# Caenorhabditis elegans dcr-1, Endoribonuclease dcr-1

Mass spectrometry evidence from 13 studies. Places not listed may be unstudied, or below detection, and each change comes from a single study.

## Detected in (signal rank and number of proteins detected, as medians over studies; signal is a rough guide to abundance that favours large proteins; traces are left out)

- embryo; no. 780 of 1900 (1 study)
- young adult; no. 2100 of 5200 (2 studies, 2100 to 2200)
- whole animal; no. 2300 of 5500 (2 studies, 2000 to 2600)
- whole body; no. 2700 of 5200 (2 studies)
- whole organism; no. 2600 of 4500 (3 studies, 2000 to 3300)
- L4 larva; no. 3500 of 6000 (1 study)

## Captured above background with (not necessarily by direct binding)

- antiserum co-immunoprecipitations from lysate of mixed-stage Caenorhabditis elegans worms | Hsp16.2 pull-down vs pre-immune serum control, at 20 °C | quantified only in Hsp16.2 20 °C (n=3)
- antiserum co-immunoprecipitations from lysate of mixed-stage Caenorhabditis elegans worms | Sip1 pull-down vs pre-immune serum control, at 37 °C | quantified only in Sip1 37 °C (n=3)
- antiserum co-immunoprecipitations from lysate of mixed-stage Caenorhabditis elegans worms | Hsp16.2 pull-down vs pre-immune serum control, at 37 °C | quantified only in Hsp16.2 37 °C (n=3)
- TurboID proximity-labelling pull-downs from adult Caenorhabditis elegans | TurboID::PRG-1 pull-down vs TurboID::PIE-1 3'UTR control | 7.7-fold (n=3)
- streptavidin pull-downs from young adult Caenorhabditis elegans with transgenes expressed in body wall muscle | UNC-45-miniTurbo proximity labelling vs UNC-45-FLAG negative control | quantified only in UNC-45 miniTurbo (n=5)